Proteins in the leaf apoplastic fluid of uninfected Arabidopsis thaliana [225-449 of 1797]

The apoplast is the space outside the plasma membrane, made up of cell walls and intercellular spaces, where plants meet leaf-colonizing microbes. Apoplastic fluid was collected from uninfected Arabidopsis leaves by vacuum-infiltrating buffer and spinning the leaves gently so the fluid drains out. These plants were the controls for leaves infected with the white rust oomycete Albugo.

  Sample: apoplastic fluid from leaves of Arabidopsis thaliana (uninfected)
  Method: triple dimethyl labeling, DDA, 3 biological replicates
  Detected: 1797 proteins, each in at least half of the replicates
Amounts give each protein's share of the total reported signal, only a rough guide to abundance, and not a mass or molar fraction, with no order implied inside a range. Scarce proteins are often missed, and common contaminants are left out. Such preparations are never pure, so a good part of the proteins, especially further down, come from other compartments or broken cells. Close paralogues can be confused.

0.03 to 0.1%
Gene name	Description
A2/A4/A3/…	Elongation factor 1-alpha 2
ACBP6	Acyl-CoA-binding domain-containing protein 6
ACT2/ACT8	Actin-2
ADK1	Adenosine kinase 1
AGT1	Serine--glyoxylate aminotransferase
ALDH11A3	NADP-dependent glyceraldehyde-3-phosphate dehydrogenase
ALDH2C4	Aldehyde dehydrogenase family 2 member C4
ALEU	Thiol protease aleurain
AMY1	Alpha-amylase 1
APG	GDSL esterase/lipase APG
APM1	Aminopeptidase M1
APX1	L-ascorbate peroxidase 1, cytosolic
At1g08110	Lactoylglutathione lyase
At1g28600	GDSL esterase/lipase At1g28600
At1g33610	Leucine-rich repeat (LRR) family protein
At1g48750	Bifunctional inhibitor/lipid-transfer protein/seed storage 2S albumin superfamily protein
At1g67280	Probable lactoylglutathione lyase, chloroplastic
At2g04690	Pyridoxamine 5-phosphate oxidase family protein
At2g15220	At2g15220/F15A23.4
At2g32520	Alpha/beta-Hydrolases superfamily protein
At2g43590	Endochitinase At2g43590
At2g43620	Endochitinase At2g43620
At2g44790	Uclacyanin-2
At2g44920	Thylakoid lumenal 15 kDa protein 1, chloroplastic
At3g02730	Thioredoxin F1, chloroplastic
At3g06770	Pectin lyase-like superfamily protein
At3g24170	Glutathione reductase, cytosolic
At3g26380	Alpha-galactosidase
At3g58610	Ketol-acid reductoisomerase, chloroplastic
At3g62110	AT3g62110
At3g63540	Thylakoid lumenal 19 kDa protein, chloroplastic
At4g24350	Phosphorylase superfamily protein
At4g31140	Glucan endo-1,3-beta-glucosidase 5
At4g34480	Glucan endo-1,3-beta-glucosidase 7
At4g36195	Prolyl carboxypeptidase like protein
At4g39970	Haloacid dehalogenase-like hydrolase domain-containing protein At4g39970
At5g34940	Heparanase-like protein 3
At5g44400	Berberine bridge enzyme-like 26
At5g49215	Pectin lyase-like superfamily protein
At5g58330	Malate dehydrogenase [NADP], chloroplastic
At5g66530	Glucose-6-phosphate 1-epimerase
atpB	ATP synthase subunit beta, chloroplastic
BCCP1	Biotin carboxyl carrier protein of acetyl-CoA carboxylase 1, chloroplastic
BFRUCT3	Acid beta-fructofuranosidase 3, vacuolar
BGAL3	Beta-galactosidase 3
BIP2	Heat shock 70 kDa protein BIP2
C/VIF1	Cell wall / vacuolar inhibitor of fructosidase 1
CAM4/CAM1	Calmodulin-4
CATHB3	Cathepsin B-like protease 3
CBBY	CBBY-like protein
CDSP32	Thioredoxin-like protein CDSP32, chloroplastic
CHI	Endochitinase CHI
COR47	Dehydrin COR47
CPEFG	Elongation factor G, chloroplastic
CPN20	20 kDa chaperonin, chloroplastic
CPN60	Chaperonin CPN60, mitochondrial
CSD3	Superoxide dismutase [Cu-Zn] 3
CuAOalpha3	Amine oxidase [copper-containing] alpha 3, peroxisomal
CYN	Cyanate hydratase
CYS5	Cysteine proteinase inhibitor 5
DIR11	Dirigent protein 11
EBM	Mannosylglycoprotein endo-beta-mannosidase
EBP1	ERBB-3 BINDING PROTEIN 1
ERD14	Dehydrin ERD14
ESM1	GDSL esterase/lipase ESM1
EXL4	Protein EXORDIUM-like 4
EXLA1	Expansin-like A1
EXPA11	Expansin-A11
EXPA8	Expansin-A8
F15K9.16	Eukaryotic aspartyl protease family protein
F26G5_50	At3g44100
F5K20_280	At3g53980
FBA5	Fructose-bisphosphate aldolase 5, cytosolic
FBA6	Fructose-bisphosphate aldolase 6, cytosolic
FKBP13	Peptidyl-prolyl cis-trans isomerase FKBP13, chloroplastic
FKBP16-3	Peptidyl-prolyl cis-trans isomerase FKBP16-3, chloroplastic
FLR1	Leucine-rich repeat protein FLOR 1
FUC1	Alpha-L-fucosidase 1
GAPB	Glyceraldehyde-3-phosphate dehydrogenase GAPB, chloroplastic
GEP	Probable glutamyl endopeptidase, chloroplastic
GLDP2	Glycine dehydrogenase (decarboxylating) 2, mitochondrial
GLO2	Glycolate oxidase 2
GPX6	Probable phospholipid hydroperoxide glutathione peroxidase 6, mitochondrial
GRF1	14-3-3-like protein GF14 chi
GRF10	14-3-3-like protein GF14 epsilon
GSA2	Glutamate-1-semialdehyde 2,1-aminomutase 2, chloroplastic
GSTF10	Glutathione S-transferase F10
HBP1	At1g17100
HEME2	Uroporphyrinogen decarboxylase 2, chloroplastic
HEXO3	Beta-hexosaminidase 3
HISN8	Histidinol dehydrogenase, chloroplastic
LAP2	Leucine aminopeptidase 2, chloroplastic
LHCB1.2/LHCB1.1/LHCB1.3	Chlorophyll a-b binding protein 3, chloroplastic
LRK10L-2.6	Protein SUPPRESSOR OF NPR1-1 CONSTITUTIVE 4
LYM2	LysM domain-containing GPI-anchored protein 2
ML3	MD-2-related lipid-recognition protein 3
MS2	5-methyltetrahydropteroyltriglutamate--homocysteine methyltransferase 2
NIT1	Nitrilase 1
NUDT3	Nudix hydrolase 3
OOP	Organellar oligopeptidase A, chloroplastic/mitochondrial
PAA2	Proteasome subunit alpha type-6-B
PAB1	Proteasome subunit alpha type-2-A
PAC1	Proteasome subunit alpha type-4-A
PAD1	Proteasome subunit alpha type-7-A
PAE1	Proteasome subunit alpha type-5-A
PAE12	Pectin acetylesterase 12
PAE3	Pectin acetylesterase 3
PAF1	Proteasome subunit alpha type-1-A
PAG1	Proteasome subunit alpha type-3
PAP2	Probable inactive purple acid phosphatase 2
PATL1	Patellin-1
PBA1	Proteasome subunit beta type-6
PBE1	Proteasome subunit beta type-5-A
PBF1	Proteasome subunit beta type-1
PBG1	Proteasome subunit beta type-4
PDIL1-1	Protein disulfide isomerase-like 1-1
PER31	Peroxidase 31
PER39	Peroxidase 39
PER47	Peroxidase 47
PER51	Peroxidase 51
PER52	Peroxidase 52
PGI1	Glucose-6-phosphate isomerase 1, chloroplastic
PGIC	Glucose-6-phosphate isomerase, cytosolic
PGMP	Phosphoglucomutase, chloroplastic
PME51	Probable pectinesterase/pectinesterase inhibitor 51
PRXIIE	Peroxiredoxin-2E, chloroplastic
PURA	Adenylosuccinate synthetase, chloroplastic
RAN1/RAN3/RAN2	GTP-binding nuclear protein Ran-1
RD21A	Cysteine proteinase RD21A
RGP2	UDP-arabinopyranose mutase 2
RRF	Ribosome-recycling factor, chloroplastic
SAHH1	Adenosylhomocysteinase 1
SCPL46	Serine carboxypeptidase-like 46
SCPL48	Serine carboxypeptidase-like 48
SCPL51	Serine carboxypeptidase-like 51
SCPL8	Serine carboxypeptidase-like 8
SHM1	Serine hydroxymethyltransferase 1, mitochondrial
SKS17	AT5g66920/MUD21_18
SOX	Sulfite oxidase
T24D18.18	Nuclear protein
T30F21.20	AT1G78460 protein
TBL37	Protein trichome birefringence-like 37
TBL38	Protein trichome birefringence-like 38
TPP2	Tripeptidyl-peptidase 2
VHA-B1/VHA-B3	V-type proton ATPase subunit B1
VHA-E1	V-type proton ATPase subunit E1
XYN5	Endo-1,4-beta-xylanase 5

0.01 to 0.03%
Gene	Name
ACLB-1	ATP-citrate synthase beta chain protein 1
ACO3	Aconitate hydratase 3, mitochondrial
ADG2	Glucose-1-phosphate adenylyltransferase large subunit 1, chloroplastic
AGAL3	Alpha-galactosidase 3
ALAAT1	Alanine aminotransferase 1, mitochondrial
ALDH2B4	Aldehyde dehydrogenase family 2 member B4, mitochondrial
AMI1	Amidase 1
APP2	Aminopeptidase P2
APS1	Glucose-1-phosphate adenylyltransferase small subunit, chloroplastic
ARPN	Basic blue protein
At1g57720	Probable elongation factor 1-gamma 2
At2g43945	Cysteine sulfinate desulfinase/cysteine desulfurase and related enzymes
At2g44050	6,7-dimethyl-8-ribityllumazine synthase, chloroplastic
At3g14920	Peptide-N4-(N-acetyl-beta-glucosaminyl)asparagine amidase A protein
At4g18970	GDSL esterase/lipase At4g18970
At4g29260	Acid phosphatase-like protein
At4g32940	Vacuolar-processing enzyme gamma-isozyme
At5g36210	Alpha/beta-Hydrolases superfamily protein
At5g53850	Probable bifunctional methylthioribulose-1-phosphate dehydratase/enolase-phosphatase E1
At5g57330	Glucose-6-phosphate 1-epimerase
AXS1	UDP-D-apiose/UDP-D-xylose synthase 1
BGAL12	Beta-galactosidase 12
BGLU18	Beta-D-glucopyranosyl abscisate beta-glucosidase
CLPC1/CLPC2	Chaperone protein ClpC1, chloroplastic
CML13	Probable calcium-binding protein CML13
CRT1	Calreticulin-1
CRT2	Calreticulin-2
DAP1	AT5g60160/f15l12_20
DHAD	Dihydroxy-acid dehydratase, chloroplastic
DIR6	Dirigent protein 6
ENODL17	Early nodulin-like protein 17
EP3	Endochitinase EP3
F15G16.210	Eukaryotic aspartyl protease family protein
GDH1	Glutamate dehydrogenase 1
GGH2	Gamma-glutamyl hydrolase 2
GLB1	Nitrogen regulatory protein P-II homolog
GLX2-2	Hydroxyacylglutathione hydrolase cytoplasmic
GRXC2	Glutaredoxin-C2
GSTF9	Glutathione S-transferase F9
HEMB1	Delta-aminolevulinic acid dehydratase 1, chloroplastic
HEME1	Uroporphyrinogen decarboxylase 1, chloroplastic
HSP70-10	Heat shock 70 kDa protein 10, mitochondrial
IMDH1	3-isopropylmalate dehydrogenase 1, chloroplastic
K1F13.27	CAP (Cysteine-rich secretory proteins, Antigen 5, and Pathogenesis-related 1 protein) superfamily protein
MEE23	Monolignol oxidoreductase AtBBE-like 15
MLP43	MLP-like protein 43
MPA24.11	At5g65760
MTHFR1	Methylenetetrahydrofolate reductase (NADH) 1
NSP1	Thiohydroximate-O-sulfate sulfur/sulfate-lyase (nitrile-forming) NSP1
NTR2	Thioredoxin reductase 2
PAE9	Pectin acetylesterase 9
PATL2	Patellin-2
PBC1/PBC2	Proteasome subunit beta type-3-A
PBD2	Proteasome subunit beta type-2-B
PER12	Peroxidase 12
PER50	Peroxidase 50
PK	Pyridoxal kinase
PME44	Probable pectinesterase/pectinesterase inhibitor 44
PPC1	Phosphoenolpyruvate carboxylase 1
PRF1	Profilin-1
PRF2	Profilin-2
psaD1/PSAD2	Photosystem I reaction center subunit II-1, chloroplastic
PSBO2	Oxygen-evolving enhancer protein 1-2, chloroplastic
PSBQ1	Oxygen-evolving enhancer protein 3-1, chloroplastic
PSBQ2	Oxygen-evolving enhancer protein 3-2, chloroplastic
RBG7	Glycine-rich RNA-binding protein 7
RBG8	Glycine-rich RNA-binding protein 8
RUB2/RUB1	Ubiquitin-NEDD8-like protein RUB2
SFGH	S-formylglutathione hydrolase
SIR	Assimilatory sulfite reductase (ferredoxin), chloroplastic
T16L4.190	Alkaline-phosphatase-like family protein
T20H2.2	Thioredoxin superfamily protein
TIM	Triosephosphate isomerase, chloroplastic
TRR14	At4g10300
TRX5	Thioredoxin H5
UGP1	UTP--glucose-1-phosphate uridylyltransferase 1
UVR8	Ultraviolet-B receptor UVR8
VTC4	Inositol-phosphate phosphatase